# UBP26 (Ubiquitin carboxyl-terminal hydrolase 26), Arabidopsis thaliana [Q9SCJ9]

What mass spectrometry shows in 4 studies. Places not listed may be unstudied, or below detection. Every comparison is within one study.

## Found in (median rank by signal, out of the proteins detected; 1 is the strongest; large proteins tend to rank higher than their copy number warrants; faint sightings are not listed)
- mature pollen  #2300 of 3700 (1 study)
- seedling  #3500 of 5800 (1 study)
- whole plant  #7200 of 10000 (1 study)

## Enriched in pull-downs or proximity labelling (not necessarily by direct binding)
- histone H2B-TurboID pull-down vs nuclear TurboID-YFP control — biotin-labelled streptavidin pull-downs from transgenic Arabidopsis thaliana seedlings expressing nuclear TurboID-YFP — 3.9-fold (n=3)